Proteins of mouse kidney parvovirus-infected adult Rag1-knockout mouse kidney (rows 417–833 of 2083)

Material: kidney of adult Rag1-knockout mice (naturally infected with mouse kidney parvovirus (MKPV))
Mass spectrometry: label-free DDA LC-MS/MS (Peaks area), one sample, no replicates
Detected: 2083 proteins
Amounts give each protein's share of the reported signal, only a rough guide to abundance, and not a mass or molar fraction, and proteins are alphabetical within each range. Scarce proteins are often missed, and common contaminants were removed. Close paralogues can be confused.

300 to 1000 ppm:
4-aminobutyrate aminotransferase, mitochondrial (Abat); ATP-binding cassette sub-family G member 2 (Abcg2); Protein ABHD14B (Abhd14b); Acyl-CoA dehydrogenase family member 11 (Acad11); Adenosine kinase (Adk); GTP:AMP phosphotransferase AK3, mitochondrial (Ak3); Annexin A4 (Anxa4); Adipocyte plasma membrane-associated protein (Apmap); Acid ceramidase (Asah1); ATP synthase F(1) complex subunit delta, mitochondrial (Atp5f1d); ATPase inhibitor, mitochondrial (Atp5if1); D-beta-hydroxybutyrate dehydrogenase, mitochondrial (Bdh1); Biliverdin reductase A (Blvra); Flavin reductase (NADPH) (Blvrb); Complement component 1 Q subcomponent-binding protein mitochondrial (C1qbp); Calumenin (Calu); Capping protein (Actin filament) muscle Z-line beta isoform CRA_a (Capzb); T-complex protein 1 subunit gamma (Cct3); T-complex protein 1 subunit zeta (Cct6a); T-complex protein 1 subunit eta (Cct7); Chloride intracellular channel protein 1 (Clic1); UMP-CMP kinase (Cmpk1).
Collagen alpha-1(XII) chain (Col12a1); Cystatin-B (Cstb); Cubilin (Cubn); D-amino-acid oxidase (Dao); Aspartate--tRNA ligase, cytoplasmic (Dars1); Lipoamide acyltransferase component of branched-chain alpha-keto acid dehydrogenase complex, mitochondrial (Dbt); Dolichyl-diphosphooligosaccharide--protein glycosyltransferase 48 kDa subunit (Ddost); ATP-dependent RNA helicase DDX3X (Ddx3x); ATP-dependent RNA helicase A (Dhx9); Delta(3,5)-Delta(2,4)-dienoyl-CoA isomerase, mitochondrial (Ech1); Flavin-containing monooxygenase 1 (Fmo1); Glutaryl-CoA dehydrogenase, mitochondrial (Gcdh); Glutamate--cysteine ligase catalytic subunit (Gclc); Glutaminase kidney isoform, mitochondrial (Gls); Predicted gene 10036 (Gm10036); Predicted gene 4450 (Gm4450); Predicted gene 5093 (Gm5093); 40S ribosomal protein S7 (Gm9493); Guanine nucleotide-binding protein G(I)/G(S)/G(T) subunit beta-2 (Gnb2); Aspartate aminotransferase, cytoplasmic (Got1); Glyoxylate reductase/hydroxypyruvate reductase (Grhpr); Glutathione reductase, mitochondrial (Gsr).
Histone H2A.Z (H2az1); Histone H2A.V (H2az2); GDH/6PGL endoplasmic bifunctional protein (H6pd); 2-Hydroxyacid oxidase 2 (Hao2); Vigilin (Hdlbp); Beta-hexosaminidase subunit beta (Hexb); Heterogeneous nuclear ribonucleoprotein A/B (Hnrnpab); Heterogeneous nuclear ribonucleoproteins C1/C2 (Hnrnpc); NADPH-dependent 3-keto-steroid reductase Hsd3b4 (Hsd3b4); Heat shock 70 kDa protein 1A (Hspa1a); Heat shock 70 kDa protein 1B (Hspa1b); Isovaleryl-CoA dehydrogenase, mitochondrial (Ivd); Ketohexokinase (Khk); Leucine-rich PPR motif-containing protein, mitochondrial (Lrpprc); Leukotriene A-4 hydrolase (Lta4h); Lysosomal alpha-mannosidase (Man2b1); Methylcrotonoyl-CoA carboxylase subunit alpha, mitochondrial (Mccc1); Lactadherin (Mfge8); Macrophage migration inhibitory factor (Mif); Mitochondrial carrier homolog 2 (Mtch2); Unconventional myosin-Ic (Myo1c); Unconventional myosin-VI (Myo6).
Myoferlin (Myof); Nicotinamide phosphoribosyltransferase (Nampt); NADH dehydrogenase [ubiquinone] 1 alpha subcomplex subunit 10, mitochondrial (Ndufa10); Non-POU domain-containing octamer-binding protein (Nono); N-acetylneuraminate lyase (Npl); NAD(P)H dehydrogenase [quinone] 1 (Nqo1); Acyl-coenzyme A diphosphatase NUDT19 (Nudt19); Proliferation-associated 2G4 (Pa2g4); Phenylalanine-4-hydroxylase (Pah); Bifunctional 3'-phosphoadenosine 5'-phosphosulfate synthase 2 (Papss2); Propionyl-CoA carboxylase beta chain, mitochondrial (Pccb); Programmed cell death 6-interacting protein (Pdcd6ip); Phosphoglucomutase-1 (Pgm1); Phosphopentomutase (Pgm2); Peroxisomal sarcosine oxidase (Pipox); Serine/threonine-protein phosphatase 2A 65 kDa regulatory subunit A alpha isoform (Ppp2r1a); Proteasome subunit alpha type-1 (Psma1); Proteasome subunit alpha type-5 (Psma5); Proteasome subunit beta type-1 (Psmb1); N-acetyltaurine hydrolase (Pter); Ras-related protein Rab-14 (Rab14); Renin-1 (Ren1).
Renin-2 (Ren2); Ribonuclease inhibitor (Rnh1); Large ribosomal subunit protein uL5 (Rpl11); Large ribosomal subunit protein uL11 (Rpl12); Large ribosomal subunit protein eL15 (Rpl15); 60S ribosomal protein L26 (Rpl26); Large ribosomal subunit protein uL15 (Rpl27a); Large ribosomal subunit protein eL31 (Rpl31); Large ribosomal subunit protein eL32 (Rpl32); Large ribosomal subunit protein uL29 (Rpl35); 60S acidic ribosomal protein P0 (Rplp0); Dolichyl-diphosphooligosaccharide--protein glycosyltransferase subunit 2 (Rpn2); 40S ribosomal protein S11 (Rps11); Small ribosomal subunit protein uS19 (Rps15); 40S ribosomal protein S15a (Rps15a); Small ribosomal subunit protein eS6 (Rps6); Small ribosomal subunit protein eS7 (Rps7); Small ribosomal subunit protein eS8 (Rps8); Deoxynucleoside triphosphate triphosphohydrolase SAMHD1 (Samhd1); Alpha-1-antitrypsin 1-4 (Serpina1d); Splicing factor, proline- and glutamine-rich (Sfpq); Sideroflexin-1 (Sfxn1).
Tricarboxylate transport protein, mitochondrial (Slc25a1); Mitochondrial 2-oxoglutarate/malate carrier protein (Slc25a11); Superoxide dismutase [Mn], mitochondrial (Sod2); Transmembrane emp24 domain-containing protein 10 (Tmed10); Tropomyosin 3 related sequence 7 (Tpm3-rs7); Tubulin alpha-4A chain (Tuba4a); Tubulin beta-4B chain (Tubb4b); Thioredoxin reductase 1, cytoplasmic (Txnrd1); UDP-N-acetylhexosamine pyrophosphorylase-like protein 1 (Uap1l1); 14-3-3 protein beta/alpha (Ywhab).

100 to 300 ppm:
RIKEN cDNA 4931406C07 gene (4931406C07Rik); Alanine--tRNA ligase, cytoplasmic (Aars1); 3-ketoacyl-CoA thiolase A, peroxisomal (Acaa1a); Acetyl-CoA carboxylase 1 (Acaca); Complex I assembly factor ACAD9, mitochondrial (Acad9); Acetyl-CoA acetyltransferase, cytosolic (Acat2); Acyl-coenzyme A thioesterase 13 (Acot13); Acyl-coenzyme A thioesterase 2, mitochondrial (Acot2); Peroxisomal acyl-coenzyme A oxidase 1 (Acox1); Peroxisomal acyl-coenzyme A oxidase 2 (Acox2); Actin, aortic smooth muscle (Acta2); Angiotensinogen (Agt); Alpha-2-HS-glycoprotein (Ahsg); Adenylate kinase isoenzyme 1 (Ak1); Succinate-semialdehyde dehydrogenase, mitochondrial (Aldh5a1); AP-2 complex subunit alpha-2 (Ap2a2); AP complex subunit beta (Ap2b1); AP-2 complex subunit mu (Ap2m1); Apolipoprotein A-I (Apoa1); Beta-2-glycoprotein 1 (Apoh); Aquaporin-1 (Aqp1); ADP-ribosylation factor 4 (Arf4); Rho GTPase-activating protein 1 (Arhgap1); Rho GDP-dissociation inhibitor 2 (Arhgdib); ADP-ribosylation factor-like protein 8A (Arl8a).
ADP-ribosylation factor-like protein 8B (Arl8b); Bifunctional purine biosynthesis protein ATIC (Atic); Sarcoplasmic/endoplasmic reticulum calcium ATPase 2 (Atp2a2); ATP synthase F(1) complex subunit epsilon, mitochondrial (Atp5f1e); V-type proton ATPase subunit d 1 (Atp6v0d1); V-type proton ATPase subunit C 1 (Atp6v1c1); V-type proton ATPase subunit D (Atp6v1d); Basal cell adhesion molecule (Bcam); Branched-chain-amino-acid aminotransferase (Bcat2); Dehydrogenase/reductase SDR family member 6 (Bdh2); Biglycan (Bgn); Calmodulin-1 (Calm1); Calmodulin-2 (Calm2); Calmodulin-3 (Calm3); Cullin-associated NEDD8-dissociated protein 1 (Cand1); Calpain-1 catalytic subunit (Capn1); Calpain-2 catalytic subunit (Capn2); F-actin-capping protein subunit alpha-2 (Capza2); Caveolae-associated protein 1 (Cavin1); Carbonyl reductase [NADPH] 3 (Cbr3); T-complex protein 1 subunit beta (Cct2); T-complex protein 1 subunit delta (Cct4); T-complex protein 1 subunit epsilon (Cct5); Carboxylesterase 1D (Ces1d); Complement factor B (Cfb).
Complement factor H (Cfh); MICOS complex subunit Mic19 (Chchd3); Creatine kinase U-type, mitochondrial (Ckmt1); Chloride intracellular channel protein 4 (Clic4); Clathrin interactor 1 (Clint1); Clusterin (Clu); Citramalyl-CoA lyase, mitochondrial (Clybl); Collagen alpha-1(XIV) chain (Col14a1); Catechol O-methyltransferase (Comt); Coatomer subunit beta (Copb1); Coronin-1A (Coro1a); Coronin-1B (Coro1b); Cytochrome c oxidase subunit 5A, mitochondrial (Cox5a); Cytochrome c oxidase subunit 6C (Cox6c); Carnitine O-acetyltransferase (Crat); Alpha-crystallin B chain (Cryab); Cysteine and glycine-rich protein 1 (Csrp1); Cystathionine gamma-lyase (Cth); Catenin beta-1 (Ctnnb1); Catenin delta-1 (Ctnnd1); Cathepsin Z (Ctsz); Cortactin isoform CRA_a (Cttn); Cytochrome b5 type B (Cyb5b); Disabled homolog 2 (Dab2); L-xylulose reductase (Dcxr).
N(G),N(G)-dimethylarginine dimethylaminohydrolase 1 (Ddah1); ATP-dependent RNA helicase DDX1 (Ddx1); Desmin (Des); D-glutamate cyclase, mitochondrial (Dglucy); Dehydrogenase/reductase SDR family member 1 (Dhrs1); Dynamin-2 (Dnm2); Aspartyl aminopeptidase (Dnpep); Dipeptidase 1 (Dpep1); Dipeptidyl peptidase 4 (Dpp4); Dipeptidyl peptidase 2 (Dpp7); Dihydropyrimidinase-related protein 3 (Dpysl3); Enoyl-CoA hydratase domain-containing protein 2, mitochondrial (Echdc2); Elongation factor 1-beta (Eef1b); Eukaryotic translation elongation factor 1 beta 2 (Eef1b2); EH domain-containing protein 1 (Ehd1); EH domain-containing protein 2 (Ehd2); EH domain-containing protein 3 (Ehd3); Eukaryotic translation initiation factor 2 subunit 3 X-linked (Eif2s3x); Eukaryotic translation initiation factor 3 subunit A (Eif3a); Eukaryotic translation initiation factor 3 subunit C (Eif3c); Eukaryotic initiation factor 4A-III (Eif4a3); Glutamyl aminopeptidase (Enpep); Bifunctional glutamate/proline--tRNA ligase (Eprs1); Erlin-2 (Erlin2); Extended synaptotagmin-1 (Esyt1).
Fatty acid-binding protein, heart (Fabp3); Redox-regulatory protein FAM213A (Fam213a); Four and a half LIM domains protein 1 (Fhl1); Glutamate carboxypeptidase 2 (Folh1); Ferritin (Ftl1); RNA-binding protein FUS (Fus); Glucose-6-phosphate 1-dehydrogenase X (G6pdx); Galactose mutarotase (Galm); Guanine deaminase (Gda); Rab GDP dissociation inhibitor alpha (Gdi1); Glutamine synthetase (Glul); Predicted gene 20431 (Gm20431); Predicted gene 20547 (Gm20547); Ganglioside GM2 activator (Gm2a); Guanine nucleotide-binding protein G(i) subunit alpha-2 (Gnai2); Glycerol-3-phosphate dehydrogenase, mitochondrial (Gpd2); Phospholipid hydroperoxide glutathione peroxidase GPX4 (Gpx4); Glutathione synthetase (Gss); Glutathione S-transferase kappa 1 (Gstk1); Glutathione S-transferase Mu 5 (Gstm5); Glutathione S-transferase theta-1 (Gstt1); Glutathione S-transferase theta-2 (Gstt2); Glutathione S-transferase theta-3 (Gstt3); Glutathione transferase zeta 1 (Maleylacetoacetate isomerase) isoform CRA_c (Gstz1); Hepatoma-derived growth factor (Hdgf).
Heme-binding protein 1 (Hebp1); 3-hydroxyisobutyryl-CoA hydrolase, mitochondrial (Hibch); Adenosine 5'-monophosphoramidase HINT1 (Hint1); High mobility group protein B2 (Hmgb2); Hydroxymethylglutaryl-CoA lyase, mitochondrial (Hmgcl); Hydroxymethylglutaryl-CoA synthase, mitochondrial (Hmgcs2); Heterogeneous nuclear ribonucleoprotein F (Hnrnpf); Heterogeneous nuclear ribonucleoprotein L (Hnrnpl); 4-hydroxy-2-oxoglutarate aldolase, mitochondrial (Hoga1); Heterochromatin protein 1-binding protein 3 (Hp1bp3); Hypoxanthine-guanine phosphoribosyltransferase (Hprt1); Heat shock 70 kDa protein 4 (Hspa4); Heat shock protein beta-1 (Hspb1); Hypoxia up-regulated protein 1 (Hyou1); Isoamyl acetate-hydrolyzing esterase 1 homolog (Iah1); Isoleucine--tRNA ligase, mitochondrial (Iars2); Inositol-1-monophosphatase (Impa1); Indolethylamine N-methyltransferase (Inmt); Ras GTPase-activating-like protein IQGAP2 (Iqgap2); Immunity-related GTPase family M protein 1 (Irgm1); Integrin alpha-1 (Itga1); Integrin alpha-6 (Itga6); Far upstream element-binding protein 2 (Khsrp); Kininogen-1 (Kng1); Importin subunit beta-1 (Kpnb1).
Kynurenine--oxoglutarate transaminase 3 (Kyat3); Endoribonuclease LACTB2 (Lactb2); Lysosome-associated membrane glycoprotein 1 (Lamp1); Mitochondrial proton/calcium exchanger protein (Letm1); Galectin-1 (Lgals1); Galectin (Lgals3); Lamin-B2 (Lmnb2); Alpha-2-macroglobulin receptor-associated protein (Lrpap1); Methylcrotonoyl-CoA carboxylase beta chain, mitochondrial (Mccc2); Meprin A subunit alpha (Mep1a); MCG20149 isoform CRA_a (Mettl7a1); Methylmalonyl-CoA mutase, mitochondrial (Mmut); Mitochondrial pyruvate carrier 1 (Mpc1); Mitochondrial pyruvate carrier 2 (Mpc2); 55 kDa erythrocyte membrane protein (Mpp1); 3-mercaptopyruvate sulfurtransferase (Mpst); Mitochondrial peptide methionine sulfoxide reductase (Msra); Nascent polypeptide-associated complex subunit alpha, muscle-specific form (Naca); Nucleosome assembly protein 1-like 1 (Nap1l1); Neutral cholesterol ester hydrolase 1 (Nceh1); NADH dehydrogenase [ubiquinone] 1 alpha subcomplex subunit 13 (Ndufa13); NADH dehydrogenase [ubiquinone] 1 alpha subcomplex subunit 6 (Ndufa6); NADH dehydrogenase [ubiquinone] 1 beta subcomplex subunit 3 (Ndufb3); NADH dehydrogenase [ubiquinone] 1 beta subcomplex subunit 4 (Ndufb4); NADH dehydrogenase [ubiquinone] 1 beta subcomplex subunit 9 (Ndufb9).
NADH dehydrogenase [ubiquinone] iron-sulfur protein 4, mitochondrial (Ndufs4); NADH dehydrogenase [ubiquinone] iron-sulfur protein 7, mitochondrial (Ndufs7); NADH dehydrogenase [ubiquinone] iron-sulfur protein 8, mitochondrial (Ndufs8); Na(+)/H(+) exchange regulatory cofactor NHE-RF1 (Nherf1); Glioblastoma amplified sequence (Nipsnap2); Omega-amidase NIT2 (Nit2); Nucleophosmin (Npm1); Vesicle-fusing ATPase (Nsf); Ubiquitin thioesterase OTUB1 (Otub1); Protein kinase C and casein kinase substrate in neurons protein 2 (Pacsin2); Bifunctional phosphoribosylaminoimidazole carboxylase/phosphoribosylaminoimidazole succinocarboxamide synthetase (Paics); Serine/threonine-protein kinase PAK 2 (Pak2); Alpha-parvin (Parva); Phenazine biosynthesis-like domain-containing protein 1 (Pbld1); Poly(rC)-binding protein 1 (Pcbp1); Phosphoenolpyruvate carboxykinase (Pck2); Pyridoxal kinase (Pdxk); ATP-dependent 6-phosphofructokinase, platelet type (Pfkp); Phosphatidylinositol transfer protein alpha isoform (Pitpna); Presequence protease, mitochondrial (Pitrm1); Pyruvate kinase (Pklr); Plastin-1 (Pls1); NADPH--cytochrome P450 reductase (Por); Inorganic pyrophosphatase (Ppa1); Peroxiredoxin-like 2A (Prxl2a).
Proteasome subunit alpha type-2 (Psma2); Proteasome subunit alpha type-3 (Psma3); Proteasome subunit alpha type-4 (Psma4); Proteasome subunit alpha type-6 (Psma6); Proteasome subunit beta type-2 (Psmb2); Proteasome subunit beta type-3 (Psmb3); 26S proteasome regulatory subunit 4 (Psmc1); 26S proteasome regulatory subunit 6A (Psmc3); 26S proteasome regulatory subunit 8 (Psmc5); 26S proteasome non-ATPase regulatory subunit 1 (Psmd1); 26S proteasome non-ATPase regulatory subunit 11 (Psmd11); 26S proteasome non-ATPase regulatory subunit 2 (Psmd2); 26S proteasome non-ATPase regulatory subunit 3 (Psmd3); 26S proteasome non-ATPase regulatory subunit 7 (Psmd7); Proteasome activator complex subunit 1 (Psme1); MCG22048 isoform CRA_a (Psme2); Pyridine nucleotide-disulfide oxidoreductase domain-containing protein 2 (Pyroxd2); Ester hydrolase C11orf54 homolog (Q91V76); Ras-related protein Rab-1B (Rab1b); Ras-related protein Rab-2A (Rab2a); Serine hydrolase RBBP9 (Rbbp9); Radixin (Rdx); Regenerating islet-derived protein 3-beta (Reg3b); 60S ribosomal protein L10 (Rpl10); Large ribosomal subunit protein eL14 (Rpl14).
60S ribosomal protein L18a (Rpl18a); Large ribosomal subunit protein uL14 (Rpl23); Large ribosomal subunit protein eL34 (Rpl34); Large ribosomal subunit protein eL33 (Rpl35a); Large ribosomal subunit protein eL36 (Rpl36); Large ribosomal subunit protein eL38 (Rpl38); 60S ribosomal protein L9 (Rpl9); 40S ribosomal protein S10 (Rps10); Small ribosomal subunit protein eS12 (Rps12); Small ribosomal subunit protein eS17 (Rps17); Small ribosomal subunit protein uS12 (Rps23); Small ribosomal subunit protein eS26 (Rps26); 40S ribosomal protein S5 (Rps5); Small ribosomal subunit protein uS2 (Rpsa); Ribosome-binding protein 1 (Rrbp1); Ras suppressor protein 1 (Rsu1); RNA-splicing ligase RtcB homolog (Rtcb); Reticulon-3 (Rtn3); Reticulon-4 (Rtn4); Protein S100-A10 (S100a10); Sorting and assembly machinery component 50 homolog (Samm50); Serine--tRNA ligase cytoplasmic (Sars); Serine--tRNA ligase, cytoplasmic (Sars1); Retinoid-inducible serine carboxypeptidase (Scpep1); MCG4375 isoform CRA_b (Sdcbp).
Vesicle-trafficking protein SEC22b (Sec22b); Septin-7 (Sept7); Septin-7 (Septin7); Plasma protease C1 inhibitor (Serping1); Solute carrier family 22 (Organic anion/cation transporter) member 12 isoform CRA_b (Slc22a12); Electrogenic aspartate/glutamate antiporter SLC25A12, mitochondrial (Slc25a12); Amino acid transporter heavy chain SLC3A2 (Slc3a2); Staphylococcal nuclease domain-containing protein 1 (Snd1); Sorting nexin-2 (Snx2); Sorbin and SH3 domain-containing protein 2 (Sorbs2); Sulfide:quinone oxidoreductase, mitochondrial (Sqor); Serine/arginine-rich splicing factor 1 (Srsf1); Serine/arginine-rich splicing factor 2 (Srsf2); Serine/arginine-rich splicing factor 3 (Srsf3); Serine/arginine-rich splicing factor 7 (Srsf7); Hsc70-interacting protein (St13); Signal transducer and activator of transcription (Stat1); Heterogeneous nuclear ribonucleoprotein Q (Syncrip); Transgelin-2 (Tagln2); T-complex protein 1 subunit alpha (Tcp1); Threonine synthase-like 2 (Thnsl2); Talin-2 (Tln2); Tropomyosin beta chain (Tpm2); Thiopurine S-methyltransferase (Tpmt); Translationally-controlled tumor protein (Tpt1).
Transcription intermediary factor 1-beta (Trim28); Ubiquitin-conjugating enzyme E2 L3 (Ube2l3); Ubiquitin-conjugating enzyme E2 variant 1 (Ube2v1); UDP-glucose 6-dehydrogenase (Ugdh); UDP-glucose:glycoprotein glucosyltransferase 1 (Uggt1); UTP--glucose-1-phosphate uridylyltransferase (Ugp2); UDP-glucuronosyltransferase 1A7 (Ugt1a7); UDP-glucuronosyltransferase 3A2 (Ugt3a2); Cytochrome b-c1 complex subunit 9 (Uqcr10); Ubiquitinyl hydrolase 1 (Usp5); Valine--tRNA ligase (Vars); Valine--tRNA ligase (Vars1); Non-selective voltage-gated ion channel VDAC3 (Vdac3); Vacuolar protein sorting-associated protein 29 (Vps29); Vacuolar protein sorting-associated protein 35 (Vps35); von Willebrand factor A domain-containing protein 5A (Vwa5a); von Willebrand factor A domain-containing protein 8 (Vwa8); Xin actin-binding repeat-containing protein 2 (Xirp2); X-prolyl aminopeptidase (Aminopeptidase P) 1 soluble isoform CRA_b (Xpnpep1); Xylulose kinase (Xylb); 14-3-3 protein gamma (Ywhag); 14-3-3 protein eta (Ywhah).